mrpl45 – Large ribosomal subunit protein mL45 in Danio rerio

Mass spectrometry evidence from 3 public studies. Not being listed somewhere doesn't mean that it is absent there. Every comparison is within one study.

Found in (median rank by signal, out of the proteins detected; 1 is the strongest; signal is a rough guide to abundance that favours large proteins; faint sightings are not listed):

larval trunk	#2300 of 5700 (1 study)
ventricle	#2300 of 5000 (1 study)
PAC2 cells	#3100 of 6400 (1 study)
atrium	#3000 of 5300 (1 study)

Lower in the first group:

day 18 (early stationary phase) vs day 7 (mid-exponential phase), in zebrafish PAC2 embryonic cell line cultured cells: 1.8-fold (n=3)